**Rattus norvegicus Ldlrap1 – Low density lipoprotein receptor adapter protein 1**

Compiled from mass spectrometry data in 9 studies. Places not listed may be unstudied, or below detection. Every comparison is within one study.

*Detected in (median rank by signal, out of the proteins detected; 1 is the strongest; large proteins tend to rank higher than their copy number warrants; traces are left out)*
- glomerulus [#2600 of 6200 (1 study)]
- kidney tubules [#2600 of 5900 (1 study)]
- spinal cord [#2900 of 5700 (2 studies, 2100 to 3700)]
- cerebellar white matter [#2900 of 4900 (1 study)]
- trigeminal ganglion [#2800 of 4800 (1 study)]
- cultured neuronal cells [#3600 of 6300 (1 study)]
- INS-1E cells [#4900 of 10000 (1 study)]
- cardiomyocytes [#3700 of 5500 (1 study)]
- bone marrow mesenchymal stromal cells [#4700 of 7300 (1 study)]

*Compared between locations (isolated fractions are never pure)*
- nucleus vs total lysate [Rattus norvegicus INS-1E cells]: 1.6× lower (n=3)